Homo sapiens CYP2R1 – Vitamin D 25-hydroxylase

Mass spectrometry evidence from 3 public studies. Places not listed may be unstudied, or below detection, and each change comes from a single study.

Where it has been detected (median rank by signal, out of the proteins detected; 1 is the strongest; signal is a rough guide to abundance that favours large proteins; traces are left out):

- skin — #2400 of 3400 (1 study)

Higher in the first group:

- IFN-γ (48 h) vs no IFN-γ, both with negative control siRNA — human NCI-H1944 lung adenocarcinoma cells — 1.4× (n=3)

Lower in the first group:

- iPSC 201B7 vs parental dermal fibroblasts — human induced pluripotent stem cells 201B7 vs human dermal fibroblasts HDF1388 in culture — 4.4× (n=3)